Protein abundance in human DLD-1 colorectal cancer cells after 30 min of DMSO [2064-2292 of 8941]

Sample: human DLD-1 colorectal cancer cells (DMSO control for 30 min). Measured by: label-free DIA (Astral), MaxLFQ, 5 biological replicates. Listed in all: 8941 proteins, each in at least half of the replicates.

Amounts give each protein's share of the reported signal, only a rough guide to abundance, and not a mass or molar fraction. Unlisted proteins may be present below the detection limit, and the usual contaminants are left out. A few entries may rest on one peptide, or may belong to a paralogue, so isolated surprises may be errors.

Gene	Abundance (ppm)
OXA1L	56
AP3S1	56
FTSJ3	56
EMC2	56
NDRG3	56
CCDC6	56
ZNRD2	56
FLOT1	56
LAS1L	56
RDH11	56
POGLUT3	56
PYM1	56
MRPL13	56
RPAP3	56
CEP97	56
UBL5	56
ADD1	56
GTF2A1	56
CKS2	56
PPP1R2	56
KCMF1	56
AQR	56
TTC9C	56
EIF2B5	56
DCUN1D1	56
XPO7	56
ATL3	55
SMAP1	55
CSTF2T	55
NDUFA9	55
THOC5	55
CHP1	55
SH3GL1	55
CAPN7	55
PXN	55
PTP4A2	55
FECH	55
SCRIB	55
SLC25A13	55
ITM2B	55
GPX8	55
FAF1	55
MAST4	55
EXOSC4	55
IK	55
AATF	55
C8orf33	55
ZPR1	55
CXADR	55
IGBP1	55
EXOSC10	55
MIEN1	55
NLN	55
OGFR	55
ACTR1B	55
NUDT9	55
FNBP4	54
MRPL46	54
ILVBL	54
NCAPH	54
PLOD1	54
GYS1	54
NDUFAF2	54
FANCI	54
LRRC40	54
HCCS	54
PPAN	54
NENF	54
CUX1	54
TRMT6	54
TPD52L1	54
CTR9	54
STK25	54
SWAP70	54
VPS4A	53
PELP1	53
RNF126	53
DUSP12	53
CFL2	53
SLC35F6	53
DNMT1	53
UFD1	53
PLXNB2	53
JSRP1	53
PRRC2C	53
DHX30	53
SAMM50	53
CENPV	53
MIA3	53
STXBP2	53
FDXR	53
DDX24	53
RPRD1A	53
MTOR	53
GRN	53
RABIF	53
CNOT9	53
SREK1	53
SNX6	53
NSA2	53
PURA	52
UBE2C	52
GYG1	52
POLA2	52
EXOSC2	52
DARS2	52
RWDD1	52
ATP6V1C1	52
PPP1R10	52
DGCR8	52
MCCC2	52
PTCD3	52
ITGA2	52
HEXA	52
SNX1	52
BCL2L13	52
QNG1	52
GTF3C1	52
CSTF3	52
RAB5A	52
CIAO1	52
ARID1A	52
C4A	52
UBLCP1	52
PCYT2	52
MOCOS	52
PHAX	52
EXOSC7	51
NCAPG	51
ZC3HAV1	51
DCAF13	51
TATDN1	51
TXNDC9	51
NRBP1	51
EIF2B3	51
LDLR	51
CSNK1A1	51
MCU	51
NIPSNAP2	51
MRPS31	51
CISD1	51
CSTF2	51
MRPS27	51
PWP2	51
UTP15	51
LUC7L	51
ARFGAP2	51
CKAP5	51
HMGN1	51
GNG10	51
MRPL23	51
HELLS	51
OCIAD2	51
STK24	50
PNO1	50
IRF3	50
GPD1L	50
TRIAP1	50
STAP2	50
TBC1D9B	50
UFC1	50
HSD17B11	50
MPI	50
AP1M2	50
PLOD3	50
FBXO2	50
IL18	50
CCNDBP1	50
ITGB4	50
DCPS	50
CNOT1	50
FBXO3	50
ECE1	50
AP3M1	50
FRG1	50
MT-ND2	50
IDH3G	50
PC	50
FHL2	50
MAK16	50
ROCK2	50
MAP2K4	50
GTF2F1	50
DCUN1D5	50
RIMOC1	50
CLPTM1L	50
LARP4	50
RBM10	50
ARHGEF1	50
TNS3	49
NUDT19	49
DDX52	49
CDCP1	49
DYNLT3	49
YARS2	49
CDC42BPB	49
SMCHD1	49
NUP35	49
MRPL57	49
RAB13	49
CUL5	49
CUL3	49
ZNF326	49
PPM1B	49
MAP1LC3A	49
MORF4L1	49
MBOAT7	49
PPIG	49
RPS29	49
BACC1	49
IRGQ	49
CD47	49
ACBD5	49
MEMO1	49
PINX1	49
SNRPB2	49
STRN3	49
FAM98A	48
CDK5RAP3	48
RBM17	48
COMMD9	48
CMSS1	48
ALG5	48
CD151	48
MRPL28	48
SGPL1	48
EIF1AX	48
POLR1D	48
PCGF2	48